Title: pgk – Phosphoglycerate kinase, Pseudomonas aeruginosa

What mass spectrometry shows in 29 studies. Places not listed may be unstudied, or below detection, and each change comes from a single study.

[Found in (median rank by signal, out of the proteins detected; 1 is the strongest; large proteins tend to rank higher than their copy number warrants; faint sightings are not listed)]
cultured cells (Pseudomonas aeruginosa with Pseudomonas phage WCHPA-P1)	#230 of 3400 (1 study)
cultured cells	#210 of 2500 (22 studies, middle half 150 to 260)
cultured cells (Pseudomonas aeruginosa with Pseudomonas phage phiKZ)	#280 of 3000 (2 studies, 270 to 290)
intracellular in epithelial cells (Pseudomonas aeruginosa with Homo sapiens)	#510 of 4200 (1 study)

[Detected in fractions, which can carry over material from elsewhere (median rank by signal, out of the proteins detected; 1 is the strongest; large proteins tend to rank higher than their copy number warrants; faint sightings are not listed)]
cultured cells, soluble fraction	#200 of 2200 (1 study)
cultured cells, culture medium	#94 of 520 (2 studies, 64 to 120)
cultured cells, membranes	#330 of 3600 (1 study)

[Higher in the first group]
nutrient-replete growth vs 48 h nitrogen starvation, in Pseudomonas aeruginosa UCBPP-PA14 cells in MOPS minimal medium: 2.6x (n=4)

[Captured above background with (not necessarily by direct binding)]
heme probe IW02 vs DMSO, in probe-labelled, biotin-enriched proteins from Pseudomonas aeruginosa PAO1 cells: 2.1x (n=4)